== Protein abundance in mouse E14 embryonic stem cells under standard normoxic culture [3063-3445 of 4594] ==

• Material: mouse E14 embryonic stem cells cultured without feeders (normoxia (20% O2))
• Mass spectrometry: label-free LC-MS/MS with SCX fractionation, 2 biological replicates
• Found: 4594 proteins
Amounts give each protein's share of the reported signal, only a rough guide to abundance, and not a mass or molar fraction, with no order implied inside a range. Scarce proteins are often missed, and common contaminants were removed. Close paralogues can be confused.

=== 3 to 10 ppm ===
• Aak1 (AP2-associated protein kinase 1) [Q3UHJ0]
• Abcd3 (ATP-binding cassette sub-family D member 3) [P55096]
• Abraxas2 (BRISC complex subunit Abraxas 2) [Q3TCJ1]
• Acadvl (Very long-chain specific acyl-CoA dehydrogenase, mitochondrial) [P50544]
• Acbd6 (Acyl-CoA-binding domain-containing protein 6) [Q9D061]
• Acsl1 (Long-chain-fatty-acid--CoA ligase 1) [P41216]
• Actr8 (Actin-related protein 8) [Q8R2S9]
• Adat2 (tRNA-specific adenosine deaminase 2) [Q6P6J0]
• Adnp2 (Activity-dependent neuroprotector homeobox protein 2) [Q8CHC8]
• Ahdc1 (Transcription factor Gibbin) [Q6PAL7]
• Aim2 (Interferon-inducible protein AIM2) [Q91VJ1]
• Ajuba (LIM domain-containing protein ajuba) [Q91XC0]
• Ak4 (Adenylate kinase 4, mitochondrial) [Q9WUR9]
• Akap13 (A-kinase anchor protein 13) [E9Q394]
• Aldoc (Fructose-bisphosphate aldolase C) [P05063]
• Alms1 (Centrosome-associated protein ALMS1) [Q8K4E0]
• Anapc1 (Anaphase-promoting complex subunit 1) [P53995]
• Anapc5 (Anaphase-promoting complex subunit 5) [Q8BTZ4]
• Ap1m2 (AP-1 complex subunit mu-2) [Q9WVP1]
• Apool (MICOS complex subunit Mic27) [Q78IK4]
• Arhgap5 (Rho GTPase-activating protein 5) [P97393]
• Arid4a (AT-rich interactive domain-containing protein 4A) [F8VPQ2]
• Armc6 (Armadillo repeat-containing protein 6) [Q8BNU0]
• Arrb2 (Beta-arrestin-2) [Q91YI4]
• Asah1 (Acid ceramidase) [Q9WV54]
• Asf1a (Histone chaperone ASF1A) [Q9CQE6]
• Asl (Argininosuccinate lyase) [Q91YI0]
• Atm (Serine-protein kinase ATM) [Q62388]
• Atpaf1 (ATP synthase mitochondrial F1 complex assembly factor 1) [Q811I0]
• Atxn3 (Ataxin-3) [Q9CVD2]
• Aurka (Aurora kinase A) [P97477]
• Babam1 (BRISC and BRCA1-A complex member 1) [Q3UI43]
• Bcl10 (B-cell lymphoma/leukemia 10) [Q9Z0H7]
• Bcl2l13 (Bcl-2-like protein 13) [P59017]
• Bid (BH3-interacting domain death agonist) [P70444]
• Blvra (Biliverdin reductase A) [Q9CY64]
• Brk1 (Protein BRICK1) [Q91VR8]
• Casc3 (Protein CASC3) [Q8K3W3]
• Cbfb (Core-binding factor subunit beta) [Q08024]
• Cbl (E3 ubiquitin-protein ligase CBL) [P22682]
• Ccdc137 (Coiled-coil domain-containing protein 137) [Q8R0K4]
• Ccdc186 (Coiled-coil domain-containing protein 186) [Q8C9S4]
• Ccdc43 (Coiled-coil domain-containing protein 43) [Q9CR29]
• Ccdc86 (Coiled-coil domain-containing protein 86) [Q9JJ89]
• Ccdc97 (Coiled-coil domain-containing protein 97) [Q9DBT3]
• Ccnb2 (G2/mitotic-specific cyclin-B2) [P30276]
• Ccs (Copper chaperone for superoxide dismutase) [Q9WU84]
• Cd2bp2 (CD2 antigen cytoplasmic tail-binding protein 2) [Q9CWK3]
• Cdc42bpb (Serine/threonine-protein kinase MRCK beta) [Q7TT50]
• Cdkn2aipnl (CDKN2AIP N-terminal-like protein) [Q9D211]
• Cenph (Centromere protein H) [Q9QYM8]
• Cenpq (Centromere protein Q) [Q9CPQ5]
• Cep131 (Centrosomal protein of 131 kDa) [Q62036]
• Cep192 (Centrosomal protein 192) [E9Q4Y4]
• Cep85 (Centrosomal protein of 85 kDa) [Q8BMK0]
• Cetn3 (Centrin-3) [O35648]
• Cfap36 (Cilia- and flagella-associated protein 36) [Q8C6E0]
• Cgn (Cingulin) [P59242]
• Chmp3 (Charged multivesicular body protein 3) [Q9CQ10]
• Ciao3 (Cytosolic iron-sulfur assembly component 3) [Q7TMW6]
• Clp1 (Polyribonucleotide 5'-hydroxyl-kinase Clp1) [Q99LI9]
• Cmtr1 (Cap-specific mRNA (nucleoside-2'-O-)-methyltransferase 1) [Q9DBC3]
• Cog2 (Conserved oligomeric Golgi complex subunit 2) [Q921L5]
• Cpsf1 (Cleavage and polyadenylation specificity factor subunit 1) [Q9EPU4]
• Creld2 (Protein disulfide isomerase Creld2) [Q9CYA0]
• Crip1 (Cysteine-rich protein 1) [P63254]
• Crlf3 (Cytokine receptor-like factor 3) [Q9Z2L7]
• Crot (Peroxisomal carnitine O-octanoyltransferase) [Q9DC50]
• Csk (Tyrosine-protein kinase CSK) [P41241]
• Csnk1e (Casein kinase I isoform epsilon) [Q9JMK2]
• Ctu2 (Cytoplasmic tRNA 2-thiolation protein 2) [Q3U308]
• Custos (Protein CUSTOS) [Q3UY34]
• Cxadr (Coxsackievirus and adenovirus receptor homolog) [P97792]
• Cyp20a1 (Cytochrome P450 20A1) [Q8BKE6]
• Dcun1d5 (DCN1-like protein 5) [Q9CXV9]
• Ddx28 (Probable ATP-dependent RNA helicase DDX28) [Q9CWT6]
• Dhps (Deoxyhypusine synthase) [Q3TXU5]
• Dhrs1 (Dehydrogenase/reductase SDR family member 1) [Q99L04]
• Dhrs4 (Dehydrogenase/reductase SDR family member 4) [Q99LB2]
• Dmd (Dystrophin) [P11531]
• Dmtn (Dematin) [Q9WV69]
• Dnajc17 (DnaJ homolog subfamily C member 17) [Q91WT4]
• Dph5 (Diphthine methyl ester synthase) [Q9CWQ0]
• Dpm1 (Dolichol-phosphate mannosyltransferase subunit 1) [O70152]
• Drosha (Ribonuclease 3) [Q5HZJ0]
• Dvl2 (Segment polarity protein dishevelled homolog DVL-2) [Q60838]
• Dync1li2 (Cytoplasmic dynein 1 light intermediate chain 2) [Q6PDL0]
• Ech1 (Delta(3,5)-Delta(2,4)-dienoyl-CoA isomerase, mitochondrial) [O35459]
• Ecsit (Evolutionarily conserved signaling intermediate in Toll pathway, mitochondrial) [Q9QZH6]
• Eefsec (Selenocysteine-specific elongation factor) [Q9JHW4]
• Eif1a (Eukaryotic translation initiation factor 1A) [Q60872]
• Eif4g3 (Eukaryotic translation initiation factor 4 gamma 3) [Q80XI3]
• Elf2 (ETS-related transcription factor Elf-2) [Q9JHC9]
• Elmo1 (Engulfment and cell motility protein 1) [Q8BPU7]
• Emsy (BRCA2-interacting transcriptional repressor EMSY) [Q8BMB0]
• Enox1 (Ecto-NOX disulfide-thiol exchanger 1) [Q8BHR2]
• Ensa (Alpha-endosulfine) [P60840]
• Epb41 (Protein 4.1) [P48193]
• Epb41l1 (Band 4.1-like protein 1) [Q9Z2H5]
• Epb41l5 (Band 4.1-like protein 5) [Q8BGS1]
• Epc2 (Enhancer of polycomb homolog 2) [Q8C0I4]
• Eppk1 (Epiplakin) [Q8R0W0]
• Esrp1 (Epithelial splicing regulatory protein 1) [Q3US41]
• Etv5/Etv1 (ETS translocation variant 5) [Q9CXC9]
• Exoc2 (Exocyst complex component 2) [Q9D4H1]
• Exoc3 (Exocyst complex component 3) [Q6KAR6]
• Fam118b (Protein FAM118B) [Q8C569]
• Fam193b (Protein FAM193B) [Q3U2K0]
• Fam76b (Protein FAM76B) [Q80XP8]
• Fancd2 (Fanconi anemia group D2 protein homolog) [Q80V62]
• Fastkd5 (FAST kinase domain-containing protein 5, mitochondrial) [Q7TMV3]
• Fbxo5 (F-box only protein 5) [Q7TSG3]
• Fbxw11 (F-box/WD repeat-containing protein 11) [Q5SRY7]
• Fdxr (NADPH:adrenodoxin oxidoreductase, mitochondrial) [Q61578]
• Fhip2a (FHF complex subunit HOOK interacting protein 2A) [Q8CDM8]
• Firrm (FIGNL1-interacting regulator of recombination and mitosis) [Q3TQQ9]
• Fkbp15 (FK506-binding protein 15) [Q6P9Q6]
• Flot2 (Flotillin-2) [Q60634]
• Fn1 (Fibronectin) [P11276]
• Fn3krp (Ketosamine-3-kinase) [Q8K274]
• Fnbp1 (Formin-binding protein 1) [Q80TY0]
• Foxo1 (Forkhead box protein O1) [Q9R1E0]
• Fsd1 (Fibronectin type III and SPRY domain-containing protein 1) [Q7TPM6]
• Fundc2 (FUN14 domain-containing protein 2) [Q9D6K8]
• Gcfc2 (Intron Large complex component GCFC2) [Q8BKT3]
• Gfer (FAD-linked sulfhydryl oxidase ALR) [P56213]
• Gins1 (DNA replication complex GINS protein PSF1) [Q9CZ15]
• Gins3 (DNA replication complex GINS protein PSF3) [Q9CY94]
• Gle1 (mRNA export factor GLE1) [Q8R322]
• Gmeb2 (Glucocorticoid modulatory element-binding protein 2) [P58929]
• Gna11 (Guanine nucleotide-binding protein subunit alpha-11) [P21278]
• Gne (Bifunctional UDP-N-acetylglucosamine 2-epimerase/N-acetylmannosamine kinase) [Q91WG8]
• Golph3l (Golgi phosphoprotein 3-like) [Q8R088]
• Gon7 (EKC/KEOPS complex subunit GON7) [P0C8B4]
• Gpd1l (Glycerol-3-phosphate dehydrogenase 1-like protein) [Q3ULJ0]
• Gphn (Gephyrin) [Q8BUV3]
• Gpn3 (GPN-loop GTPase 3) [Q9D3W4]
• Gpr107 (Protein GPR107) [Q8BUV8]
• Grhl2 (Grainyhead-like protein 2 homolog) [Q8K5C0]
• Grk2 (Beta-adrenergic receptor kinase 1) [Q99MK8]
• Grk6 (G protein-coupled receptor kinase 6) [O70293]
• Gstm2/Gstm7 (Glutathione S-transferase Mu 2) [P15626]
• Gtf2h5 (General transcription factor IIH subunit 5) [Q8K2X8]
• Haus1 (HAUS augmin-like complex subunit 1) [Q8BHX1]
• Hddc2 (5'-deoxynucleotidase HDDC2) [Q3SXD3]
• Herc2 (E3 ubiquitin-protein ligase HERC2) [Q4U2R1]
• Hgh1 (Protein HGH1 homolog) [Q8C3I8]
• Hira (Protein HIRA) [Q61666]
• Hmgxb4 (High mobility group protein 2-like 1) [Q80Y32]
• Hus1 (Checkpoint protein HUS1) [Q8BQY8]
• Ifrd1 (Interferon-related developmental regulator 1) [P19182]
• Ilkap (Integrin-linked kinase-associated serine/threonine phosphatase 2C) [Q8R0F6]
• Impa2 (Inositol monophosphatase 2) [Q91UZ5]
• Ino80c (INO80 complex subunit C) [Q8BHA0]
• Inppl1 (Phosphatidylinositol 3,4,5-trisphosphate 5-phosphatase 2) [Q6P549]
• Ints11 (Integrator complex subunit 11) [Q9CWS4]
• Ints12 (Integrator complex subunit 12) [Q9D168]
• Iqgap3 (IQ motif containing GTPase activating protein 3) [F8VQ29]
• Irf3 (Interferon regulatory factor 3) [P70671]
• Itch (E3 ubiquitin-protein ligase Itchy) [Q8C863]
• Itga5 (Integrin alpha-5) [P11688]
• Itsn1 (Intersectin-1) [Q9Z0R4]
• Kat6b (Histone acetyltransferase KAT6B) [Q8BRB7]
• Katnb1 (Katanin p80 WD40 repeat-containing subunit B1) [Q8BG40]
• Kdm2a (Lysine-specific demethylase 2A) [P59997]
• Kdm2b (Lysine-specific demethylase 2B) [Q6P1G2]
• Kifbp (KIF-binding protein) [Q6ZPU9]
• Klc4 (Kinesin light chain 4) [Q9DBS5]
• Kmt2b (Histone-lysine N-methyltransferase 2B) [O08550]
• L2hgdh (L-2-hydroxyglutarate dehydrogenase, mitochondrial) [Q91YP0]
• Lama5 (Laminin subunit alpha-5) [Q61001]
• Lamp1 (Lysosome-associated membrane glycoprotein 1) [P11438]
• Lancl1 (Glutathione S-transferase LANCL1) [O89112]
• Leng8 (Leukocyte receptor cluster member 8 homolog) [Q8CBY3]
• Lims1 (LIM and senescent cell antigen-like-containing domain protein 1) [Q99JW4]
• Llgl1 (Lethal(2) giant larvae protein homolog 1) [Q80Y17]
• Lman2 (Vesicular integral-membrane protein VIP36) [Q9DBH5]
• Lrp1b (Low-density lipoprotein receptor-related protein 1B) [Q9JI18]
• Lypla2 (Acyl-protein thioesterase 2) [Q9WTL7]
• M6pr (Cation-dependent mannose-6-phosphate receptor) [P24668]
• Map7 (Ensconsin) [O88735]
• Mapda (N6-Methyl-AMP deaminase) [Q80SY6]
• Marchf5 (E3 ubiquitin-protein ligase MARCHF5) [Q3KNM2]
• Mark2 (Serine/threonine-protein kinase MARK2) [Q05512]
• Maz (Myc-associated zinc finger protein) [P56671]
• Mcat (Malonyl-CoA-acyl carrier protein transacylase, mitochondrial) [Q8R3F5]
• Mccc1 (Methylcrotonoyl-CoA carboxylase subunit alpha, mitochondrial) [Q99MR8]
• Mcrs1 (Microspherule protein 1) [Q99L90]
• Mea1 (Male-enhanced antigen 1) [Q64327]
• Med15 (Mediator of RNA polymerase II transcription subunit 15) [Q924H2]
• Med23 (Mediator of RNA polymerase II transcription subunit 23) [Q80YQ2]
• Med7 (Mediator of RNA polymerase II transcription subunit 7) [Q9CZB6]
• Mettl13 (eEF1A lysine and N-terminal methyltransferase) [Q91YR5]
• Mex3a (Mex3 RNA binding family member A) [G3UYU0]
• Mfn1 (Mitofusin-1) [Q811U4]
• Mien1 (Migration and invasion enhancer 1) [Q9CQ86]
• Mindy1 (Ubiquitin carboxyl-terminal hydrolase MINDY-1) [Q76LS9]
• Mkrn1 (E3 ubiquitin-protein ligase makorin-1) [Q9QXP6]
• Mlh1 (DNA mismatch repair protein Mlh1) [Q9JK91]
• Mllt10 (Protein AF-10) [O54826]
• Mlst8 (Target of rapamycin complex subunit LST8) [Q9DCJ1]
• Mob1a/Mob1b (MOB kinase activator 1A) [Q921Y0]
• Mrpl24 (Large ribosomal subunit protein uL24m) [Q9CQ06]
• Mrpl27 (Large ribosomal subunit protein bL27m) [Q99N92]
• Mrpl33 (Large ribosomal subunit protein bL33m) [Q9CQP0]
• Mrpl41 (Large ribosomal subunit protein mL41) [Q9CQN7]
• Mrpl53 (Large ribosomal subunit protein mL53) [Q9D1H8]
• Msra (Mitochondrial peptide methionine sulfoxide reductase) [Q9D6Y7]
• Mtmr12 (Myotubularin-related protein 12) [Q80TA6]
• Mtmr7 (Phosphatidylinositol-3-phosphate phosphatase MTMR7) [Q9Z2C9]
• Mtss1 (Protein MTSS 1) [Q8R1S4]
• Myo1e (Unconventional myosin-Ie) [E9Q634]
• Ndufaf7 (Protein arginine methyltransferase NDUFAF7, mitochondrial) [Q9CWG8]
• Ndufb4 (NADH dehydrogenase [ubiquinone] 1 beta subcomplex subunit 4) [Q9CQC7]
• Ndufs8 (NADH dehydrogenase [ubiquinone] iron-sulfur protein 8, mitochondrial) [Q8K3J1]
• Necap2 (Adaptin ear-binding coat-associated protein 2) [Q9D1J1]
• Nedd4l (E3 ubiquitin-protein ligase NEDD4-like) [Q8CFI0]
• Nfkb1 (Nuclear factor NF-kappa-B p105 subunit) [P25799]
• Nfrkb (Nuclear factor related to kappa-B-binding protein) [Q6PIJ4]
• Nfs1 (Cysteine desulfurase) [Q9Z1J3]
• Nid2 (Nidogen-2) [O88322]
• Nipbl (Nipped-B-like protein) [Q6KCD5]
• Nme7 (Nucleoside diphosphate kinase homolog 7) [Q9QXL8]
• Nnt (NAD(P) transhydrogenase, mitochondrial) [Q61941]
• Nova2/Nova1 (RNA-binding protein Nova-2) [A0A1W2P872]
• Nr0b1 (Nuclear receptor subfamily 0 group B member 1) [Q61066]
• Nrf1 (Nrf1 protein) [Q99K73]
• Nsrp1 (Nuclear speckle splicing regulatory protein 1) [Q5NCR9]
• Nuf2 (Kinetochore protein Nuf2) [Q99P69]
• Obsl1 (Obscurin-like protein 1) [D3YYU8]
• Ogfod1 (Prolyl 3-hydroxylase OGFOD1) [Q3U0K8]
• Orc5 (Origin recognition complex subunit 5) [Q9WUV0]
• Orc6 (Origin recognition complex subunit 6) [Q9WUJ8]
• Osbp (Oxysterol-binding protein 1) [Q3B7Z2]
• Pakap (PALM2-AKAP2 fusion protein) [O54931]
• Papolg (Poly(A) polymerase gamma) [Q6PCL9]
• Pard6b (Partitioning defective 6 homolog beta) [Q9JK83]
• Pcid2 (PCI domain-containing protein 2) [Q8BFV2]
• Pde12 (2',5'-phosphodiesterase 12) [Q3TIU4]
• Pdpk1 (3-phosphoinositide-dependent protein kinase 1) [Q9Z2A0]
• Pelo (Protein pelota homolog) [Q80X73]
• Pfkm (ATP-dependent 6-phosphofructokinase, muscle type) [P47857]
• Phaf1 (Phagosome assembly factor 1) [Q922R1]
• Phf14 (PHD finger protein 14) [Q9D4H9]
• Pi4k2a (Phosphatidylinositol 4-kinase type 2-alpha) [Q2TBE6]
• Plxna1 (Plexin-A1) [P70206]
• Pms1 (PMS1 homolog 1, mismatch repair system component) [Q8K119]
• Pmvk (Phosphomevalonate kinase) [Q9D1G2]
• Pole4 (DNA polymerase epsilon subunit 4) [Q9CQ36]
• Polr3e (DNA-directed RNA polymerase III subunit RPC5) [Q9CZT4]
• Polrmt (DNA-directed RNA polymerase, mitochondrial) [Q8BKF1]
• Ppcs (Phosphopantothenate--cysteine ligase) [Q8VDG5]
• Ppfibp1 (Liprin-beta-1) [Q8C8U0]
• Ppm1f (Protein phosphatase 1F) [Q8CGA0]
• Ppp2r5a (Serine/threonine-protein phosphatase 2A 56 kDa regulatory subunit alpha isoform) [Q6PD03]
• Ppt1 (Palmitoyl-protein thioesterase 1) [O88531]
• Prdm2 (PR domain zinc finger protein 2) [A2A7B5]
• Prkdc (DNA-dependent protein kinase catalytic subunit) [P97313]
• Prmt7 (Protein arginine N-methyltransferase 7) [Q922X9]
• Prmt9 (Protein arginine N-methyltransferase 9) [Q3U3W5]
• Prpf39 (Pre-mRNA-processing factor 39) [Q8K2Z2]
• Ptbp2 (Polypyrimidine tract-binding protein 2) [Q91Z31]
• Ptcd1 (Pentatricopeptide repeat-containing protein 1, mitochondrial) [Q8C2E4]
• Ptges2 (Prostaglandin E synthase 2) [Q8BWM0]
• Ptprf (Receptor-type tyrosine-protein phosphatase F) [A2A8L5]
• Ptrhd1 (Putative peptidyl-tRNA hydrolase PTRHD1) [D3Z4S3]
• Pxn (Paxillin) [Q8VI36]
• Pygb (Glycogen phosphorylase, brain form) [Q8CI94]
• Q3U6N9 (UPF0488 protein C8orf33 homolog)
• Q922M7 (Ashwin)
• Rab21 (Ras-related protein Rab-21) [P35282]
• Rab3ip (Rab-3A-interacting protein) [Q68EF0]
• Raf1 (RAF proto-oncogene serine/threonine-protein kinase) [Q99N57]
• Rap1gds1 (Rap1 GTPase-GDP dissociation stimulator 1) [E9Q912]
• Rarg (Retinoic acid receptor gamma) [P18911]
• Rbm4 (RNA-binding protein 4) [Q8C7Q4]
• Rbp1 (Retinol-binding protein 1) [Q00915]
• Rdh11 (Retinol dehydrogenase 11) [Q9QYF1]
• Relch (RAB11-binding protein RELCH) [Q148V7]
• Rexo4 (RNA exonuclease 4) [Q6PAQ4]
• Rfk (Riboflavin kinase) [Q8CFV9]
• Rhpn2 (Rhophilin-2) [Q8BWR8]
• Rmi1 (RecQ-mediated genome instability protein 1) [Q9D4G9]
• Rmnd5a (E3 ubiquitin-protein ligase RMND5A) [Q80YQ8]
• Rnaseh2b (Ribonuclease H2 subunit B) [Q80ZV0]
• Rnf214 (RING finger protein 214) [Q8BFU3]
• Rpap2 (Putative RNA polymerase II subunit B1 CTD phosphatase Rpap2) [Q8VC34]
• Rpp25 (Ribonuclease P protein subunit p25) [Q91WE3]
• Rps6ka3/Rps6ka2 (Ribosomal protein S6 kinase alpha-3) [P18654]
• Rragb/Rraga (Ras-related GTP-binding protein B) [Q6NTA4]
• Rrp8 (Ribosomal RNA-processing protein 8) [Q9DB85]
• Rsbn1l (Round spermatid basic protein 1-like) [D3Z0K6]
• Rtf2 (Replication termination factor 2) [Q99K95]
• Rwdd4 (RWD domain-containing protein 4) [Q9CPR1]
• Rxrb (Retinoic acid receptor RXR-beta) [P28704]
• Scyl2 (SCY1-like protein 2) [Q8CFE4]
• Sec16a (Protein transport protein Sec16A) [E9QAT4]
• Sec24a (Protein transport protein Sec24A) [Q3U2P1]
• Sec24d (SEC24 homolog D, COPII coat complex component) [Q6NXL1]
• Senp1 (Sentrin-specific protease 1) [P59110]
• Sfswap (Splicing factor, suppressor of white-apricot homolog) [Q3USH5]
• Shcbp1 (SHC SH2 domain-binding protein 1) [Q9Z179]
• Shq1 (Protein SHQ1 homolog) [Q7TMX5]
• Ska1 (SKA complex subunit 1) [Q9CPV1]
• Ska3 (SKA complex subunit 3) [Q8C263]
• Skic2 (Superkiller complex protein 2) [Q6NZR5]
• Slc16a1 (Monocarboxylate transporter 1) [P53986]
• Slc30a1 (Proton-coupled zinc antiporter SLC30A1) [Q60738]
• Slc7a6os (Probable RNA polymerase II nuclear localization protein SLC7A6OS) [Q7TPE5]
• Slirp (SRA stem-loop-interacting RNA-binding protein, mitochondrial) [Q9D8T7]
• Smarca1 (SWI/SNF-related matrix-associated actin-dependent regulator of chromatin subfamily A member 1) [Q6PGB8]
• Smg1 (Serine/threonine-protein kinase SMG1) [Q8BKX6]
• Snip1 (Smad nuclear-interacting protein 1) [Q8BIZ6]
• Snx27 (Sorting nexin-27) [Q3UHD6]
• Sparc (SPARC) [P07214]
• Spcs3 (Signal peptidase complex subunit 3) [Q6ZWQ7]
• Spdl1 (Protein Spindly) [Q923A2]
• Spg7 (Mitochondrial inner membrane m-AAA protease component paraplegin) [Q3ULF4]
• Sqstm1 (Sequestosome-1) [Q64337]
• Sri (Sorcin) [Q6P069]
• Srsf4 (Serine/arginine-rich splicing factor 4) [Q8VE97]
• Ssr3 (Translocon-associated protein subunit gamma) [Q9DCF9]
• Tab3 (TGF-beta-activated kinase 1 and MAP3K7-binding protein 3) [Q571K4]
• Tacc2 (Transforming acidic coiled-coil-containing protein 2) [Q9JJG0]
• Taf5 (Transcription initiation factor TFIID subunit 5) [Q8C092]
• Tamm41 (Phosphatidate cytidylyltransferase, mitochondrial) [Q3TUH1]
• Tanc1 (Protein TANC1) [Q0VGY8]
• Tarbp1 (tRNA (guanosine(18)-2'-O)-methyltransferase TARBP1) [E9Q368]
• Tbc1d10b (TBC1 domain family member 10B) [Q8BHL3]
• Tcf20 (Transcription factor 20) [Q9EPQ8]
• Tecr (Very-long-chain enoyl-CoA reductase) [Q9CY27]
• Tfb1m (Dimethyladenosine transferase 1, mitochondrial) [Q8JZM0]
• Thada (tRNA (32-2'-O)-methyltransferase regulator THADA) [A8C756]
• Timm17b/Timm17a (Mitochondrial import inner membrane translocase subunit Tim17-B) [Q9Z0V7]
• Timm29 (Mitochondrial import inner membrane translocase subunit Tim29) [Q8BGX2]
• Tm9sf4 (Transmembrane 9 superfamily member 4) [Q8BH24]
• Tmem131 (Transmembrane protein 131) [O70472]
• Tmem165 (Putative divalent cation/proton antiporter TMEM165) [P52875]
• Tmx1 (Thioredoxin-related transmembrane protein 1) [Q8VBT0]
• Tollip (Toll-interacting protein) [Q9QZ06]
• Tpp1 (Tripeptidyl-peptidase 1) [O89023]
• Trappc8 (Trafficking protein particle complex 8) [A0A286YCX6]
• Trim32 (E3 ubiquitin-protein ligase TRIM32) [Q8CH72]
• Trip4 (Activating signal cointegrator 1) [Q9QXN3]
• Tsc22d1 (TSC22 domain family protein 1) [P62500]
• Tsg101 (Tumor susceptibility gene 101 protein) [Q61187]
• Tsr2 (Pre-rRNA-processing protein TSR2 homolog) [Q8C8T8]
• Tst (Thiosulfate sulfurtransferase) [P52196]
• Ttc33 (Tetratricopeptide repeat protein 33) [Q9D6K7]
• Tubgcp2 (Gamma-tubulin complex component 2) [Q921G8]
• Tut4 (Terminal uridylyltransferase 4) [B2RX14]
• Uap1l1 (UDP-N-acetylhexosamine pyrophosphorylase-like protein 1) [Q3TW96]
• Ubac1 (Ubiquitin-associated domain-containing protein 1) [Q8VDI7]
• Ube2j2 (Ubiquitin-conjugating enzyme E2 J2) [Q6P073]
• Ubl5 (Ubiquitin-like protein 5) [Q9EPV8]
• Ubr1 (E3 ubiquitin-protein ligase UBR1) [O70481]
• Ubxn6 (UBX domain-containing protein 6) [Q99PL6]
• Urb2 (URB2 ribosome biogenesis 2 homolog (S. cerevisiae)) [E9Q7L1]
• Usf1 (Upstream stimulatory factor 1) [Q61069]
• Usp34 (Ubiquitin carboxyl-terminal hydrolase 34) [Q6ZQ93]
• Utp14b (U3 small nucleolar RNA-associated protein 14 homolog B) [Q6EJB6]
• Utp25 (U3 small nucleolar RNA-associated protein 25 homolog) [Q8BTT6]
• Utrn (Utrophin) [E9Q6R7]
• Vps13c (Intermembrane lipid transfer protein VPS13C) [Q8BX70]
• Vps72 (Vacuolar protein sorting-associated protein 72 homolog) [Q62481]
• Vrk3 (Serine/threonine-protein kinase VRK3) [Q8K3G5]
• Washc5 (WASH complex subunit 5) [Q8C2E7]
• Wipi2 (WD repeat domain phosphoinositide-interacting protein 2) [Q80W47]
• Wrnip1 (ATPase WRNIP1) [Q91XU0]
• Wwc2 (Protein WWC2) [Q6NXJ0]
• Ykt6 (Synaptobrevin homolog YKT6) [Q9CQW1]
• Zc2hc1a (Zinc finger C2HC domain-containing protein 1A) [Q8BJH1]
• Zc3h14 (Zinc finger CCCH domain-containing protein 14) [Q8BJ05]
• Zcchc3 (Zinc finger CCHC domain-containing protein 3) [Q8BPK2]
• Zfc3h1 (Zinc finger, C3H1-type containing) [B2RT41]
• Zfp384 (Zinc finger protein 384) [D3YX49]
• Zfp936 (Zinc finger protein 936) [F6QN44]
• Zic3 (Zinc finger protein ZIC 3) [Q62521]
• Znf143/Znf76 (Zinc finger protein 143) [O70230]
• Znf219 (Zinc finger protein 219) [Q6IQX8]
• Znf318 (Zinc finger protein 318) [Q99PP2]
• Znf330 (Zinc finger protein 330) [Q922H9]
• Znf654 (Zinc finger protein 654) [Q9DAU9]